Title: ube2ib SUMO-conjugating enzyme UBC9-B, Danio rerio

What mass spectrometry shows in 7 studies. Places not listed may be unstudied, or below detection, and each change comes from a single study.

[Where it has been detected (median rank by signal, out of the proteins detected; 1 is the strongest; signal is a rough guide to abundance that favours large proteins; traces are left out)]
• retina | #460 of 1300 (1 study)
• liver | #1100 of 5200 (1 study)
• brain | #450 of 800 (1 study)
• larval trunk | #2300 of 6800 (1 study)
• PAC2 cells | #2700 of 6400 (1 study)
• atrium | #3300 of 5300 (1 study)
• ventricle | #3200 of 5000 (1 study)
• larva | #3600 of 6000 (1 study)